# Pgam1 (Phosphoglycerate mutase 1) in Rattus norvegicus

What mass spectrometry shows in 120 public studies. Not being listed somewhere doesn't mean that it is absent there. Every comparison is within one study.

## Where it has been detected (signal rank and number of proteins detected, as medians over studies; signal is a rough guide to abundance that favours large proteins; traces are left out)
cultured neuronal cells [#22 of 6300 (1 study)]
PC12 cells [#29 of 3600 (3 studies, 21 to 32)]
C6 cells [#24 of 1100 (2 studies, 16 to 31)]
INS-1 cells [#71 of 5000 (1 study)]
thymus [#64 of 3800 (1 study)]
primary hepatocytes [#52 of 2200 (1 study)]
medial amygdala [#77 of 4500 (1 study)]
neocortex [#67 of 3300 (1 study)]
neurointermediate lobe of pituitary [#100 of 7400 (2 studies, 67 to 140)]
hippocampus [#82 of 4400 (9 studies, middle half 68 to 200)]
spinal cord [#98 of 6200 (3 studies, 91 to 100)]
INS-1E cells [#110 of 6300 (2 studies, 87 to 130)]
lateral septum [#87 of 3800 (1 study)]
retina [#33 of 520 (2 studies, 25 to 41)]
astrocytes [#69 of 2200 (2 studies, 56 to 82)]
NR8383 cells [#92 of 3700 (2 studies, 74 to 110)]
heart primordium [#130 of 7200 (1 study)]
trigeminal ganglion [#110 of 4800 (1 study)]
left atrium [#120 of 5600 (1 study)]
right atrium [#120 of 5700 (1 study)]
spinal dorsal horn [#67 of 1700 (1 study)]
brain [#97 of 3200 (9 studies, middle half 64 to 130)]
ovary [#84 of 2400 (1 study)]
bone marrow mesenchymal stromal cells [#150 of 7300 (1 study)]
NR8383 macrophages [#64 of 1300 (1 study)]
cochlea [#82 of 2000 (1 study)]
cardiomyocytes [#110 of 3500 (4 studies, 86 to 230)]
frontal cortex [#160 of 5800 (2 studies, 99 to 220)]
visual cortex [#100 of 1900 (1 study)]
cardiac fibroblasts [#120 of 2800 (1 study)]
left ventricle [#180 of 5400 (1 study)]
RCS cells [#150 of 3400 (1 study)]
lung [#200 of 5100 (3 studies, 140 to 530)]
primitive heart tube [#230 of 7100 (1 study)]
kidney tubules [#240 of 5900 (1 study)]
INS-1 832/13 cells [#180 of 3200 (1 study)]
ependymal cells [#110 of 1100 (1 study)]
cardiomyocyte-neuron co-culture [#170 of 2500 (1 study)]
prostate [#220 of 3900 (1 study)]
kidney [#240 of 4000 (6 studies, 97 to 260)]
cerebellum molecular layer [#270 of 5100 (1 study)]
colon [#160 of 1800 (1 study)]
cerebellar white matter [#270 of 4900 (1 study)]
cortical neurons [#220 of 3300 (2 studies, 140 to 310)]
nucleus accumbens [#320 of 5900 (2 studies, 140 to 500)]
right ventricle [#230 of 3200 (2 studies, 200 to 270)]
testis [#250 of 3000 (4 studies, 99 to 300)]
heart left ventricle [#260 of 3000 (6 studies, 150 to 470)]
liver [#270 of 3000 (14 studies, middle half 230 to 400)]
heart [#260 of 2100 (14 studies, middle half 210 to 290)]
spleen [#300 of 2600 (1 study)]
glomerulus [#460 of 6200 (1 study)]
skeletal muscle [#310 of 2600 (2 studies, 230 to 390)]
urine [#290 of 1900 (1 study)]
bronchoalveolar lavage fluid [#140 of 470 (1 study)]
skin [#200 of 780 (1 study)]
heart ventricle [#340 of 2100 (1 study)]
submandibular gland [#520 of 4700 (1 study)]
medial prefrontal cortex [#600 of 4500 (1 study)]
oligodendrocyte precursor cells [#660 of 3400 (1 study)]
gastrocnemius muscle [#240 of 400 (1 study)]
atrial cardiomyocytes [#920 of 4400 (1 study)]
periodontal ligament [#370 of 600 (1 study)]
plantaris muscle [#510 of 1100 (1 study)]
muscle [#600 of 1400 (1 study)]
liver microtissues [#500 of 880 (1 study)]
Sertoli cells [#1200 of 4400 (1 study)]
spermatocytes [#1600 of 4300 (1 study)]
spermatids [#1900 of 4200 (1 study)]

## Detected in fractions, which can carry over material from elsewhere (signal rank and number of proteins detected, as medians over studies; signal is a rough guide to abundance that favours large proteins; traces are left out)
INS-1E cells, cytoplasm [#40 of 6800 (1 study)]
outer renal cortex, depleted of abundant proteins [#31 of 1500 (1 study)]
juxtamedullary renal cortex, depleted of abundant proteins [#32 of 1500 (1 study)]
cultured neuronal cells, culture medium [#57 of 2900 (1 study)]
prefrontal cortex, cytosol [#42 of 1200 (1 study)]
C6 cells, culture medium [#36 of 630 (1 study)]
PC12 cells, culture medium [#76 of 1600 (2 studies, 73 to 78)]
hippocampus, synaptoneurosomes [#120 of 3800 (1 study)]
neonatal ventricular myocytes, culture medium [#48 of 620 (1 study)]
NR8383 macrophages, culture medium [#45 of 540 (1 study)]
NR8383 cells, culture medium [#45 of 450 (1 study)]
striatum, membranes [#110 of 2400 (1 study)]
cultured neurons, membranes [#130 of 2300 (1 study)]
prefrontal cortex, synaptosomes [#150 of 1800 (1 study)]
frontal cortex, synaptosomes [#360 of 6700 (1 study)]
primary hepatocytes, culture medium [#140 of 720 (1 study)]
hippocampus, synaptosomes [#300 of 2100 (1 study)]
liver, microsomes [#590 of 5400 (1 study)]
cardiomyocytes, membranes and myofilaments [#360 of 1500 (1 study)]
L6 myoblasts, membranes [#1500 of 6200 (1 study)]

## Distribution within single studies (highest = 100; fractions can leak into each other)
brain 100, kidney 50, heart 49, liver 39, down to lung 16
kidney 100, testis 59, skeletal muscle 37, lung 34
brain 100, kidney 57, liver 37, testis 34
fractions of INS-1E cells: cytoplasm 100, whole 22, nucleus 1, membranes 1

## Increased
heart tissue of rats; myocardial infarction vs sham operation, 15 days after operation: 1.6× (n=3)
heart tissue of rats; 15 days vs day of myocardial infarction, untreated: 1.9× (n=3)
left ventricle myocardium of adult Wistar rats; supravalvar aortic stenosis vs sham control, both sedentary: 2.3× (n=10)
membrane-enriched fraction of rat L6 myoblast cell line differentiated into myotubes; 7-day myotubes vs undifferentiated myoblasts: 1.7× (n=3)
rat RCS chondrosarcoma cells; Torin1 vs untreated, wild type: 1.7× (n=4)

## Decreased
rat RCS chondrosarcoma cells; Torin1 vs untreated, Fam134a/b/c triple knockout: 1.8× (n=4)
rat RCS chondrosarcoma cells; Torin1 vs untreated, Tex264 knockout: 2× (n=4)

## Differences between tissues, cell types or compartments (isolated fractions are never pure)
Rattus norvegicus brain; synaptic vesicle fraction vs synaptosome fraction: 24× lower (n=3)
Rattus norvegicus; brain vs liver: 2.7× higher (n=3)
Rattus norvegicus; C6 glioma cells vs astrocytes: 2× higher (n=11)
Rattus norvegicus INS-1E cells; cytoplasm vs total lysate: 3.2× higher (n=3)
Rattus norvegicus INS-1E cells; membrane fraction vs total lysate: 69× lower (n=3)
Rattus norvegicus INS-1E cells; nucleus vs total lysate: 54× lower (n=3)
Rattus norvegicus; kidney vs lung: 3.4× higher (n=8, technical repeats)
Rattus norvegicus; kidney vs liver: 1.5× higher (n=3)
Rattus norvegicus; tubules vs glomeruli, after ex vivo perifusion: 3.1× higher (n=3)
Rattus norvegicus; liver vs brain: 2.7× lower (n=8, technical repeats)
Rattus norvegicus; lung vs kidney: 3.1× lower (n=4)
Rattus norvegicus; skeletal muscle vs liver, both fresh frozen: 3× lower (n=4)
Rattus norvegicus; leg muscle vs kidney: 2.4× lower (n=4)
Rattus norvegicus; testis vs kidney: 1.6× lower (n=4)